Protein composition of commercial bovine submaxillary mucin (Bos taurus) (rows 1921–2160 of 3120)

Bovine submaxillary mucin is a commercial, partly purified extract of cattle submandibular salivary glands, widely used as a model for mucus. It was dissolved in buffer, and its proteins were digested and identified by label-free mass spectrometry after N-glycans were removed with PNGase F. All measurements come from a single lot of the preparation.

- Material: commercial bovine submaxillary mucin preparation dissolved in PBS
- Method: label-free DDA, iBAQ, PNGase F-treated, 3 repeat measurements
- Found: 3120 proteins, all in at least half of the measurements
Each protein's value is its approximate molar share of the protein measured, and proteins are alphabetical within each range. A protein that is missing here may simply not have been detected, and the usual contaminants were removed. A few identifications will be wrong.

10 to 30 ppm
- A0A3Q1LPG0 (Ig-like domain-containing protein)
- AACS (Acetoacetyl-CoA synthetase)
- AARSD1 (Alanyl-tRNA editing protein Aarsd1)
- ACSF2 (Medium-chain acyl-CoA ligase ACSF2, mitochondrial)
- ACTR1B (Beta-centractin)
- ADAM10 (Disintegrin and metalloproteinase domain-containing protein 10)
- AGFG2 (ArfGAP with FG repeats 2)
- AIP (AH receptor-interacting protein)
- AKTIP (AKT interacting protein)
- ALDH3A2 (Aldehyde dehydrogenase)
- ALDH4A1 (Delta-1-pyrroline-5-carboxylate dehydrogenase, mitochondrial)
- AMY2A (Alpha-amylase)
- ANKRD13A (Ankyrin repeat domain 13A)
- ANXA6 (Annexin A6)
- APON (ApoN protein)
- ARFGEF1 (Brefeldin A-inhibited guanine nucleotide-exchange protein 1)
- ARMH3 (Armadillo like helical domain containing 3)
- ATP6V1B1 (V-type proton ATPase subunit B, kidney isoform)
- ATPAF2 (ATP synthase mitochondrial F1 complex assembly factor 2)
- BLOC1S1 (Biogenesis of lysosome-related organelles complex 1 subunit 1)
- BRK1 (BRICK1 subunit of SCAR/WAVE actin nucleating complex)
- BUD31 (Protein BUD31 homolog)
- C6 (Complement component C6)
- CARM1 (Histone-arginine methyltransferase CARM1)
- CASP8 (Caspase 8)
- CASTOR2 (Uncharacterized protein)
- CCDC93 (Coiled-coil domain-containing protein 93)
- CCNY (CCNY protein)
- CD14 (Monocyte differentiation antigen CD14)
- CD46 (Membrane cofactor protein)
- CD59 (CD59 glycoprotein)
- CDK11B (PITSLRE protein kinase beta 1)
- CETN2 (Centrin-2)
- CFAP20 (Cilia- and flagella-associated protein 20)
- CFD (Complement factor D)
- CHD4 (DNA helicase)
- CKAP5 (Cytoskeleton associated protein 5)
- CNOT1 (CCR4-NOT transcription complex subunit 1)
- CNOT11 (CCR4-NOT transcription complex subunit 11)
- CNOT7 (CCR4-NOT transcription complex subunit 7)
- CNOT9 (CCR4-NOT transcription complex subunit 9)
- COBRA1 (COBRA1 protein)
- COMMD1 (COMM domain-containing protein 1)
- COMMD3 (COMM domain-containing protein 3)
- COQ9 (Ubiquinone biosynthesis protein COQ9, mitochondrial)
- CPD (Carboxypeptidase D)
- CSDE1 (Cold shock domain containing E1)
- CSRP2 (Cysteine and glycine-rich protein 2)
- CUX1 (Homeobox protein cut-like)
- CYP2B6 (Uncharacterized protein)
- DBR1 (DBR1 protein)
- DCAF7 (DDB1 and CUL4 associated factor 7)
- DDOST (Dolichyl-diphosphooligosaccharide--protein glycosyltransferase 48 kDa subunit)
- DDRGK1 (DDRGK domain-containing protein 1)
- DEK (DEK protein)
- DGKA (Diacylglycerol kinase alpha)
- DMAC2L (ATP synthase subunit s, mitochondrial)
- DNAJC9 (DnaJ heat shock protein family (Hsp40) member C9)
- DNM2 (Dynamin-2)
- DNPH1 (2-deoxynucleoside 5-phosphate N-hydrolase 1)
- DPP7 (DPP7 protein)
- DPT (Dermatopontin)
- DRAP1 (Dr1-associated corepressor)
- DRG2 (Developmentally-regulated GTP-binding protein 2)
- DSCR3 (DSCR3 protein)
- DTD2 (D-aminoacyl-tRNA deacylase)
- DYNC1I2 (Cytoplasmic dynein 1 intermediate chain 2)
- ECH1 (Enoyl-CoA hydratase 1)
- ECI2 (Enoyl-CoA delta isomerase 2)
- EFTUD2 (116 kDa U5 small nuclear ribonucleoprotein component)
- EHHADH (Enoyl-CoA hydratase and 3-hydroxyacyl CoA dehydrogenase)
- EIF4E3 (Eukaryotic translation initiation factor 4E family member 3)
- EIPR1 (EARP and GARP complex-interacting protein 1)
- ELAC2 (Zinc phosphodiesterase ELAC protein 2)
- ELMO1 (Engulfment and cell motility 1)
- ELP3 (Elongator complex protein 3)
- EPB41 (Protein 4.1)
- EPB41L3 (Erythrocyte membrane protein band 4.1 like 3)
- EPS15 (Epidermal growth factor receptor pathway substrate 15)
- FADD (FAS-associated death domain protein)
- FAM120B (Constitutive coactivator of peroxisome proliferator-activated receptor gamma)
- FAM136A (Protein FAM136A)
- FAM81A (Family with sequence similarity 81 member A)
- FBP2 (Fructose-1,6-bisphosphatase isozyme 2)
- FCHO2 (FCH and mu domain containing endocytic adaptor 2)
- FMO1 (Dimethylaniline monooxygenase)
- fut13 (GDP-fucose protein O-fucosyltransferase 2)
- GALNT1 (Polypeptide N-acetylgalactosaminyltransferase 1)
- GCLM (Glutamate--cysteine ligase regulatory subunit)
- GGA2 (Golgi associated, gamma adaptin ear containing, ARF binding protein 2)
- GGACT (Gamma-glutamylaminecyclotransferase)
- GGT1 (Glutathione hydrolase)
- GIPC2 (PDZ domain-containing protein GIPC2)
- GLMN (Glomulin, FKBP associated protein)
- GLNF (Globin F)
- GMPS (GMP synthase (glutamine-hydrolyzing))
- GSKIP (GSK3B-interacting protein)
- GSTT1 (Glutathione S-transferase theta-1)
- HCFC1 (Host cell factor C1)
- HIP1R (Huntingtin interacting protein 1 related)
- HK2 (Hexokinase)
- HSD11B2 (11-beta-hydroxysteroid dehydrogenase type 2)
- HSDL2 (Hydroxysteroid dehydrogenase-like protein 2)
- HSPB11 (Chromosome 1 open reading frame 41 ortholog)
- HTATIP2 (HIV-1 Tat interactive protein 2)
- IFI16 (Uncharacterized protein)
- IMPA2 (Inositol-1-monophosphatase)
- INPP5B (Phosphoinositide 5-phosphatase)
- IRGQ (Immunity related GTPase Q)
- ITGA1 (Integrin subunit alpha 1)
- KNG1 (Kininogen-1)
- KPNA1 (Importin subunit alpha-5)
- LAMA4 (Laminin subunit alpha 4)
- LAMP1 (Lysosome-associated membrane glycoprotein 1)
- LGMN (Legumain)
- LIN7A (Protein lin-7 homolog A)
- LMCD1 (LIM and cysteine-rich domains protein 1)
- LMNB2 (Lamin B2)
- LOC511531 (GB1/RHD3-type G domain-containing protein)
- LOC516355 (RNA-binding protein Luc7-like)
- LOC525947 (Serotransferrin-like)
- LOC782884 (Dihydrodiol dehydrogenase 3)
- LRPAP1 (LDL receptor related protein associated protein 1)
- LRPPRC (Leucine rich pentatricopeptide repeat containing)
- LRRC40 (Leucine rich repeat containing 40)
- LYPLAL1 (Palmitoyl-protein hydrolase)
- M-RIP (M-RIP protein)
- MACF1 (Microtubule actin crosslinking factor 1)
- MAPKAPK2 (Non-specific serine/threonine protein kinase)
- MINPP1 (Multiple inositol polyphosphate phosphatase 1)
- MLEC (MLEC protein)
- MORF4L1 (Mortality factor 4 like 1)
- MPP1 (55 kDa erythrocyte membrane protein)
- MTHFR (Methylenetetrahydrofolate reductase (NADPH))
- MYH14 (Myosin heavy chain 14)
- NDUFAB1 (Acyl carrier protein, mitochondrial)
- NFKBIA (NF kappa B inhibitor alpha)
- NRAS (NRAS protein)
- NT5C (5, 3-nucleotidase, cytosolic)
- NT5C3A (5-nucleotidase)
- NT5DC3 (5-nucleotidase domain containing 3)
- NUP43 (NUP43 protein)
- NUP93 (Nuclear pore complex protein Nup93)
- PALMD (Palmdelphin)
- PAPOLA (Poly(A) polymerase alpha)
- PAWR (Pro-apoptotic WT1 regulator)
- PCBD2 (4a-hydroxytetrahydrobiopterin dehydratase)
- PCYT2 (Ethanolamine-phosphate cytidylyltransferase)
- PDCL (Phosducin-like protein)
- PDE12 (2',5'-phosphodiesterase 12)
- PDE2A (cGMP-dependent 3',5'-cyclic phosphodiesterase)
- PDK3 (Protein-serine/threonine kinase)
- PDLIM4 (PDZ and LIM domain protein 4)
- PDPR (Pyruvate dehydrogenase phosphatase regulatory subunit, mitochondrial)
- PEF1 (Penta-EF-hand domain containing 1)
- PHAX (Phosphorylated adapter RNA export protein)
- PHF5A (PHD finger protein 5A)
- PIP4K2A (Phosphatidylinositol-5-phosphate 4-kinase type 2 alpha)
- PIP4K2C (Phosphatidylinositol 5-phosphate 4-kinase type-2 gamma)
- PKN1 (Serine/threonine-protein kinase N1)
- PKP2 (PKP2 protein)
- PLIN3 (Perilipin)
- POFUT1 (GDP-fucose protein O-fucosyltransferase 1)
- POGLUT3 (Protein O-glucosyltransferase 3)
- PPA2 (Inorganic diphosphatase)
- PPCDC (Phosphopantothenoylcysteine decarboxylase)
- PPL (Periplakin)
- PPP1R12A (Protein phosphatase 1 regulatory subunit)
- PPP4R2 (PPP4R2 protein)
- PRKCI (Protein kinase C)
- PSME4 (Proteasome activator complex subunit 4)
- PTK2 (Non-specific protein-tyrosine kinase)
- PXDC1 (PX domain-containing protein 1)
- PYCARD (Apoptosis-associated speck-like protein containing a CARD)
- RAB24 (RAB24, member RAS onco family)
- RAB3GAP2 (RAB3 GTPase activating non-catalytic protein subunit 2)
- RABEP1 (Rabaptin, RAB GTPase binding effector protein 1)
- RABGAP1 (RAB GTPase activating protein 1)
- RABL6 (Rab-like protein 6)
- RAD23A (UV excision repair protein RAD23 homolog A)
- RALA (Small monomeric GTPase)
- RAP1GAP (RAP1 GTPase activating protein)
- RDH14 (Retinol dehydrogenase 14)
- RGN (Regucalcin)
- RHOG (Ras homolog family member G)
- ROCK1 (Rho-associated protein kinase)
- RPN1 (Dolichyl-diphosphooligosaccharide--protein glycosyltransferase subunit 1)
- RRAGC (Ras-related GTP-binding protein)
- RRAS (RAS related)
- S100A14 (Protein S100-A14)
- SAA4 (Serum amyloid A-4 protein)
- SAR1B (Small COPII coat GTPase SAR1B)
- SCP2 (Sterol carrier protein 2)
- SCPEP1 (Carboxypeptidase)
- SF3B6 (Splicing factor 3B, 14 kDa subunit)
- SH2D1A (SH2 domain-containing protein 1A)
- SLC25A5/SLC25A6/SLC25A4 (ADP/ATP translocase 2)
- SLC4A4 (Electrogenic sodium bicarbonate cotransporter 1)
- SMARCC2 (SWI/SNF related, matrix associated, actin dependent regulator of chromatin subfamily c member 2)
- SNX1 (Sorting nexin-1)
- SPAG9 (Sperm associated antigen 9)
- SQOR (Sulfide quinone oxidoreductase)
- ST6GALNAC1 (ST6 N-acetylgalactosaminide alpha-2,6-sialyltransferase 1)
- STAG2 (Stromal antigen 2)
- STAM (Signal transducing adaptor molecule)
- STAU1 (STAU1 protein)
- STRBP (Spermatid perinuclear RNA-binding protein)
- STRN (Striatin)
- SYTL1 (Synaptotagmin like 1)
- TACC2 (TACC2 protein)
- TBC1D17 (TBC1 domain family member 17)
- TBC1D5 (TBC1 domain family member 5)
- TBCB (Tubulin-folding cofactor B)
- TES (Testin)
- THEM2 (THEM2 protein)
- TIMM44 (Mitochondrial import inner membrane translocase subunit TIM44)
- TLN2 (Talin 2)
- TMED9 (Transmembrane emp24 domain-containing protein 9)
- TMEM87A (TMEM87A protein)
- TNPO2 (Transportin 2)
- TOM1L2 (TOM1L2 protein)
- TP53I3 (Tumor protein p53 inducible protein 3)
- TPM1 (Tropomyosin alpha-1 chain)
- TRIM2 (Tripartite motif-containing protein 2)
- TRIP10 (Thyroid hormone receptor interactor 10)
- TSG101 (TSG101 protein)
- TSR1 (TSR1 protein)
- TSTD1 (Thiosulfate sulfurtransferase like domain containing 1)
- TTC1 (Tetratricopeptide repeat protein 1)
- TTC37 (Tetratricopeptide repeat domain 37)
- UQCC2 (Ubiquinol-cytochrome c reductase complex assembly factor 2)
- USP12 (Ubiquitin carboxyl-terminal hydrolase 12)
- VPS26B (VPS26, retromer complex component B)
- WBP2 (WW domain binding protein 2)
- WDR12 (Ribosome biogenesis protein WDR12)
- WFDC2 (WAP four-disulfide core domain 2)
- XPO5 (Exportin 5)
- XRCC4 (X-ray repair complementing defective repair in Chinese hamster cells 4)
- XRCC6 (X-ray repair cross complementing 6)
- XRN2 (5-3 exoribonuclease)